DUF1735 domain-containing protein (BT_4245) in Bacteroides thetaiotaomicron [Q89ZX6]

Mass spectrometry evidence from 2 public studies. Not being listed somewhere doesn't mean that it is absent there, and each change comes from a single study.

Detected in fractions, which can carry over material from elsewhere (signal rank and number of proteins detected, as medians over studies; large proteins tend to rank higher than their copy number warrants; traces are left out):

cultured cells, outer membrane vesicles — #220 of 760 (1 study)

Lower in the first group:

glucose-6-phosphate dehydrogenase (BT1221) deletion vs wild type, in outer membrane vesicles from cultures of Bacteroides thetaiotaomicron VPI-5482: 7.7-fold (n=5)
ppGpp0 in rokA deletion vs rokA deletion alone, in whole cells of Bacteroides thetaiotaomicron VPI-5482: 1.5-fold (n=5)